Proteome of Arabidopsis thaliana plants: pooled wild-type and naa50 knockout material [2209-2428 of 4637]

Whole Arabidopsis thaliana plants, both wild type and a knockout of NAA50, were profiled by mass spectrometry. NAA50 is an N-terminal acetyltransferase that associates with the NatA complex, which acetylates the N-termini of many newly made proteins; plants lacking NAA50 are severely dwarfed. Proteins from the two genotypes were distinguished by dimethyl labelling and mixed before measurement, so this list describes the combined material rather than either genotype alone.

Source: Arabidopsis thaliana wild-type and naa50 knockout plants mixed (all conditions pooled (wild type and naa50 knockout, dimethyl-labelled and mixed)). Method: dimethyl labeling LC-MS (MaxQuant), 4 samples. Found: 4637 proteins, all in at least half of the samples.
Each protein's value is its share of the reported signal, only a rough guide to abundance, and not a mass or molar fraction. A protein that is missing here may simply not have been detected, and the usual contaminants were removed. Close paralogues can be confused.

FKBP19 (Peptidyl-prolyl cis-trans isomerase FKBP19, chloroplastic): 30 ppm; SEC3A/SEC3B (Exocyst complex component SEC3A): 30 ppm; TIM22-2 (Chloroplastic import inner membrane translocase subunit TIM22-2): 30 ppm; STP4 (Sugar transport protein 4): 30 ppm; At1g29660 (GDSL esterase/lipase At1g29660): 30 ppm; At5g21060 (Homoserine dehydrogenase): 30 ppm; At2g47710 (Adenine nucleotide alpha hydrolases-like superfamily protein): 30 ppm, detected in 3 of 4; At1g28600 (GDSL esterase/lipase At1g28600): 30 ppm; EXO70A1 (Exocyst complex component EXO70A1): 30 ppm; At5g22620 (Probable 2-carboxy-D-arabinitol-1-phosphatase): 30 ppm; At1g62780 (Dimethylallyl, adenosine tRNA methylthiotransferase): 30 ppm; PAB (Protein IN CHLOROPLAST ATPASE BIOGENESIS, chloroplastic): 30 ppm; DHDPS1 (4-hydroxy-tetrahydrodipicolinate synthase 1, chloroplastic): 30 ppm; PSL4 (Glucosidase 2 subunit beta): 30 ppm; CPK9 (Calcium-dependent protein kinase 9): 30 ppm; PUR5 (Phosphoribosylformylglycinamidine cyclo-ligase, chloroplastic): 30 ppm; PDF1B (Peptide deformylase 1B, chloroplastic/mitochondrial): 30 ppm; IGMT5 (Indole glucosinolate O-methyltransferase 5): 30 ppm; At3g45770 (Enoyl-[acyl-carrier-protein] reductase, mitochondrial): 30 ppm; rpoC1 (DNA-directed RNA polymerase subunit beta'): 30 ppm; PRF2 (Profilin-2): 30 ppm.
CSY3 (Citrate synthase 3, peroxisomal): 30 ppm; RTNLB2 (Reticulon-like protein B2): 30 ppm; At3g01060 (Lysine-tRNA ligase): 30 ppm; DJ1D (Protein DJ-1 homolog D): 30 ppm; HEMA1 (Glutamyl-tRNA reductase 1, chloroplastic): 30 ppm; MRF1 (MA3 DOMAIN-CONTAINING TRANSLATION REGULATORY FACTOR 1): 29 ppm; GLTP1 (Glycolipid transfer protein 1): 29 ppm; ADNT1 (Mitochondrial adenine nucleotide transporter ADNT1): 29 ppm; SRK2G/SRK2H (Serine/threonine-protein kinase SRK2G): 29 ppm; NPF8.1 (Protein NRT1/ PTR FAMILY 8.1): 29 ppm; CML13 (Probable calcium-binding protein CML13): 29 ppm; ACA10 (Calcium-transporting ATPase 10, plasma membrane-type): 29 ppm; ARASP (Membrane metalloprotease ARASP, chloroplastic): 29 ppm; ARP4 (Actin-related protein 4): 29 ppm; PEX11E (Peroxisomal membrane protein 11E): 29 ppm; HLB1 (Protein HLB1): 29 ppm; JAL5 (Jacalin-related lectin 5): 29 ppm; MVD1 (Diphosphomevalonate decarboxylase MVD1, peroxisomal): 29 ppm; LKHA4 (Leucine aminopeptidase): 29 ppm; At1g30760 (Monolignol oxidoreductase AtBBE-like 13): 29 ppm, detected in 3 of 4; SAL1 (3'(2'),5'-bisphosphate nucleotidase 1): 29 ppm.
LIF2 (Heterogeneous nuclear ribonucleoprotein Q): 29 ppm; FAAH (Fatty acid amide hydrolase): 29 ppm; ATTI6 (Defensin-like protein 197): 29 ppm; CSN3 (COP9 signalosome complex subunit 3): 29 ppm; GET3A (ATPase GET3A): 29 ppm; DEGP8 (Protease Do-like 8, chloroplastic): 29 ppm; CYP97A3 (Protein LUTEIN DEFICIENT 5, chloroplastic): 29 ppm; At2g31490 (At2g31490): 29 ppm; VIP1 (Inositol hexakisphosphate and diphosphoinositol-pentakisphosphate kinase VIP1): 29 ppm; CYC1-1 (Cytochrome c1 1, heme protein, mitochondrial): 29 ppm; CYP89A2 (Cytochrome P450 89A2): 29 ppm; CSLE1 (Cellulose synthase-like protein E1): 29 ppm; TAT (Tyrosine aminotransferase): 29 ppm; AK1 (Aspartokinase 1, chloroplastic): 29 ppm; ATS3B (Embryo-specific protein ATS3B): 29 ppm; At5g14910 (AT5g14910/F2G14_30): 28 ppm; PLDGAMMA1 (Phospholipase D gamma 1): 28 ppm; At1g30470 (SIT4 phosphatase-associated family protein): 28 ppm; RANGAP1 (RAN GTPase-activating protein 1): 28 ppm; PLP2 (Patatin-like protein 2): 28 ppm; AT4G00860.1 (Arabidopsis thaliana ozone-induced protein 1): 28 ppm.
BSL2 (Serine/threonine-protein phosphatase BSL2): 28 ppm; PSL5 (Probable glucan 1,3-alpha-glucosidase): 28 ppm; CXE12 (Probable carboxylesterase 12): 28 ppm, detected in 3 of 4; ABH1 (Nuclear cap-binding protein subunit 1): 28 ppm; FPS2 (Farnesyl pyrophosphate synthase 2): 28 ppm; At3g53470 (2,3-bisphosphoglycerate-independent phosphoglycerate mutase): 28 ppm; At5g24710 (Transducin/WD40-2 Protien): 28 ppm; APS2 (ATP sulfurylase 2): 28 ppm; At5g47890 (NADH dehydrogenase [ubiquinone] 1 alpha subcomplex subunit 2): 28 ppm; DRP3B (Dynamin-related protein 3B): 28 ppm; NIFS1 (Cysteine desulfurase, mitochondrial): 28 ppm; AL4 (PHD finger protein ALFIN-LIKE 4): 28 ppm; THIC (Phosphomethylpyrimidine synthase, chloroplastic): 28 ppm; GSTU8 (Glutathione S-transferase U8): 28 ppm; PGDH2 (D-3-phosphoglycerate dehydrogenase 2, chloroplastic): 28 ppm; PYD1 (Dihydropyrimidine dehydrogenase (NADP(+)), chloroplastic): 28 ppm; UEV1C (Ubiquitin-conjugating enzyme E2 variant 1C): 28 ppm; ENODL19 (Early nodulin-like protein 19): 28 ppm; At2g19385 (At2g19385): 28 ppm; NFS2 (Cysteine desulfurase 1, chloroplastic): 28 ppm; VTE6 (Protein VTE6, chloroplastic): 28 ppm.
FER (Receptor-like protein kinase FERONIA): 28 ppm; At5g19230 (Uncharacterized GPI-anchored protein At5g19230): 28 ppm; At3g62790/At2g47690 (NADH dehydrogenase [ubiquinone] iron-sulfur protein 5-B): 28 ppm; CRK10 (Cysteine-rich receptor-like protein kinase 10): 28 ppm; UGT85A2 (UDP-glycosyltransferase 85A2): 28 ppm; PER67 (Peroxidase 67): 27 ppm; RABA1B (Ras-related protein RABA1b): 27 ppm; PFK7 (ATP-dependent 6-phosphofructokinase 7): 27 ppm; At2g25670 ((thale cress) hypothetical protein): 27 ppm; PDK ([Pyruvate dehydrogenase (acetyl-transferring)] kinase, mitochondrial): 27 ppm; At4g13200 (Uncharacterized protein At4g13200, chloroplastic): 27 ppm; BON2 (Protein BONZAI 2): 27 ppm; AT5G11720.1: 27 ppm; RPL19C (Large ribosomal subunit protein eL19y): 27 ppm; At4g02340 (soluble epoxide hydrolase): 27 ppm; At5g07360 (Amidase family protein): 27 ppm; VAC14 (Protein VAC14 homolog): 27 ppm; At3g25680 (SLH domain protein): 27 ppm; RABA1C (Ras-related protein RABA1c): 27 ppm; TPLATE (Protein TPLATE): 27 ppm; At4g12590 (ER membrane protein complex subunit 3): 27 ppm.
IBR3 (Probable acyl-CoA dehydrogenase IBR3): 27 ppm; ECI2 (Enoyl-CoA delta isomerase 2, peroxisomal): 27 ppm; At3g12050 (Uncharacterized protein At3g12050): 27 ppm; At2g20690 (Riboflavin synthase): 27 ppm; AGD6 (Probable ADP-ribosylation factor GTPase-activating protein AGD6): 27 ppm; VHA-a2 (V-type proton ATPase subunit a2): 27 ppm; At2g47250 (Probable pre-mRNA-splicing factor ATP-dependent RNA helicase DEAH3): 27 ppm; TERC (Thylakoid membrane protein TERC, chloroplastic): 27 ppm; LON1 (Lon protease homolog 1, mitochondrial): 27 ppm; SQD2 (Sulfoquinovosyl transferase SQD2): 27 ppm; SEOB (Protein SIEVE ELEMENT OCCLUSION B): 27 ppm; GB210 (Nuclear pore complex protein GP210): 27 ppm; NCA1 (Protein NCA1): 27 ppm; MAP65-1 (65-kDa microtubule-associated protein 1): 26 ppm; SR1IP1 (BTB/POZ domain-containing protein SR1IP1): 26 ppm; PTI11 (PTI1-like tyrosine-protein kinase 1): 26 ppm; VPS39 (Vacuolar sorting protein 39): 26 ppm; EXPA11 (Expansin-A11): 26 ppm; GSTU16 (Glutathione S-transferase U16): 26 ppm; TMN8 (Transmembrane 9 superfamily member 8): 26 ppm; TSA1 (TSK-associating protein 1): 26 ppm.
At4g13615 (At4g13612): 26 ppm; TPR2 (Topless-related protein 2): 26 ppm; rpoC2 (DNA-directed RNA polymerase subunit beta''): 26 ppm; SAE2 (SUMO-activating enzyme subunit 2): 26 ppm; RPS26A/RPS26B (Small ribosomal subunit protein eS26y): 26 ppm; At1g21080 (At1g21080/T22I11_9): 26 ppm; SRP-54C (Signal recognition particle subunit SRP54 3): 26 ppm; LRX4 (Leucine-rich repeat extensin-like protein 4): 26 ppm; At1g04850 (UBA domain-containing protein): 26 ppm; COG0212 (5-formyltetrahydrofolate cyclo-ligase-like protein COG0212): 26 ppm; HMGS (Hydroxymethylglutaryl-CoA synthase): 26 ppm; FZL (Probable transmembrane GTPase FZO-like, chloroplastic): 26 ppm; HIPL2 (HIPL2 protein): 26 ppm; nad2arabC: 26 ppm; At3g17770 (At3g17770): 26 ppm; At5g44320 (Eukaryotic translation initiation factor 3 subunit D): 26 ppm; At5g23920 (DUF7733 domain-containing protein): 26 ppm; KDSA1 (2-dehydro-3-deoxyphosphooctonate aldolase 1): 26 ppm; NRPB2 (DNA-directed RNA polymerase II subunit 2): 26 ppm; ERF1-1 (Eukaryotic peptide chain release factor subunit 1-1): 26 ppm; PERK1 (Proline-rich receptor-like protein kinase PERK1): 26 ppm.
OST1A (Dolichyl-diphosphooligosaccharide--protein glycosyltransferase subunit 1A): 26 ppm; FLAP1 (FLUCTUATING-LIGHT-ACCLIMATION protein 1, chloroplastic): 26 ppm; PTAC14 (Protein PLASTID TRANSCRIPTIONALLY ACTIVE 14): 26 ppm; At3g51890 (Clathrin light chain 3): 26 ppm; At4g12980 (Cytochrome b561 and DOMON domain-containing protein At4g12980): 26 ppm; MRL1 (Pentatricopeptide repeat-containing protein MRL1, chloroplastic): 25 ppm; At2g23090 (Uncharacterized protein At2g23090): 25 ppm; TOM2A (Tobamovirus multiplication protein 2A): 25 ppm; DOT2 (SART-1 family protein DOT2): 25 ppm; SKIP (SNW/SKI-interacting protein): 25 ppm; LGALDH (L-galactose dehydrogenase): 25 ppm; At5g44380 (Berberine bridge enzyme-like 24): 25 ppm; GAMMA-ADR (AP-1 complex subunit gamma-1): 25 ppm; TRX2 (Thioredoxin H2): 25 ppm; ACX2 (Acyl-coenzyme A oxidase 2, peroxisomal): 25 ppm; AT4G10060.2: 25 ppm; At3g10130 (Heme-binding-like protein At3g10130, chloroplastic): 25 ppm; At1g09490 (NAD-dependent epimerase/dehydratase domain-containing protein): 25 ppm; At5g28740 (Uncharacterized protein): 25 ppm; FTSH12 (ATP-dependent zinc metalloprotease FTSH 12, chloroplastic): 25 ppm; CURT1D (Protein CURVATURE THYLAKOID 1D, chloroplastic): 25 ppm.
PYR4 (Dihydroorotase, mitochondrial): 25 ppm; UGT78D1 (Flavonol-3-O-rhamnosyltransferase): 25 ppm; At1g41830 (SKU5-similar 6,SKU5 SIMILAR 6): 25 ppm; STP13 (Sugar transport protein 13): 25 ppm; At5g53650 (Transmembrane protein): 25 ppm; GEBP (GLABROUS1 enhancer-binding protein): 25 ppm; PDX2 (Probable pyridoxal 5'-phosphate synthase subunit PDX2): 25 ppm; At1g44835 (YbaK/aminoacyl-tRNA synthetase-associated domain-containing protein): 25 ppm; At2g20050/At2g20040 (Protein phosphatase 2C and cyclic nucleotide-binding/kinase domain-containing protein): 25 ppm; NAPRT2 (Nicotinate phosphoribosyltransferase 2): 25 ppm; FTSHI1 (Probable inactive ATP-dependent zinc metalloprotease FTSHI 1, chloroplastic): 25 ppm; PER52 (Peroxidase 52): 25 ppm; ADH1 (Alcohol dehydrogenase class-P): 25 ppm; AT5G41970.1: 25 ppm; At2g43630 (Nucleusenvelope protein): 25 ppm; PAE12 (Pectin acetylesterase 12): 25 ppm; At3g20790 (NAD(P)-binding Rossmann-fold superfamily protein): 25 ppm; RABD1 (Ras-related protein RABD1): 25 ppm; At3g53970 (Probable proteasome inhibitor): 25 ppm; At1g67360 (REF/SRPP-like protein At1g67360): 25 ppm; At5g16010 (3-oxo-5-alpha-steroid 4-dehydrogenase family protein): 25 ppm.
At5g06220 (Uncharacterized protein At5g06220): 24 ppm; AT3G50590.2: 24 ppm; CAO (Signal recognition particle 43 kDa protein, chloroplastic): 24 ppm; QCR6-1 (Cytochrome b-c1 complex subunit 6-1, mitochondrial): 24 ppm; PDCB4 (PLASMODESMATA CALLOSE-BINDING PROTEIN 4): 24 ppm; At2g26730 (Probable inactive receptor kinase At2g26730): 24 ppm; At1g24300 (GYF domain-containing protein): 24 ppm, detected in 3 of 4; WHY3 (Single-stranded DNA-binding protein WHY3, chloroplastic): 24 ppm; EIF4G (Eukaryotic translation initiation factor 4G): 24 ppm; CIPK26 (CBL-interacting serine/threonine-protein kinase 26): 24 ppm; GET3D (ATPase GET3D, chloroplastic): 24 ppm; At5g64460 (Phosphoglycerate mutase-like protein 1): 24 ppm; UGT75C1 (UDP-glycosyltransferase 75C1): 24 ppm; At4g34730 (Probable ribosome-binding factor A, chloroplastic): 24 ppm; RH53 (DEAD-box ATP-dependent RNA helicase 53, mitochondrial): 24 ppm; At5g53880 (Uncharacterized protein At5g53880): 24 ppm; RD29A (Low-temperature-induced 78 kDa protein): 24 ppm; SMT1 (Cycloartenol-C-24-methyltransferase): 24 ppm; At1g05350 (Ubiquitin-like modifier-activating enzyme 5): 24 ppm; UGT72B1 (UDP-glycosyltransferase 72B1): 24 ppm; UGT92A1 (UDP-glycosyltransferase 92A1): 24 ppm.
UGT74E2 (UDP-glycosyltransferase 74E2): 24 ppm; At5g03900 (Uncharacterized protein At5g03900, chloroplastic): 24 ppm; AAE13 (Malonate--CoA ligase): 24 ppm, detected in 2 of 4; VPS35A (Vacuolar protein sorting-associated protein 35A): 24 ppm; GPAT4 (Glycerol-3-phosphate 2-O-acyltransferase 4): 24 ppm; At4g30310 (FGGY carbohydrate kinase domain-containing protein): 24 ppm; EXPA3 (Expansin-A3): 24 ppm; At3g46100 (Histidine--tRNA ligase, chloroplastic/mitochondrial): 24 ppm; GEBPL (GLABROUS1 enhancer-binding protein-like): 24 ppm; RHM2 (Trifunctional UDP-glucose 4,6-dehydratase/UDP-4-keto-6-deoxy-D-glucose 3,5-epimerase/UDP-4-keto-L-rhamnose-reductase RHM2): 24 ppm.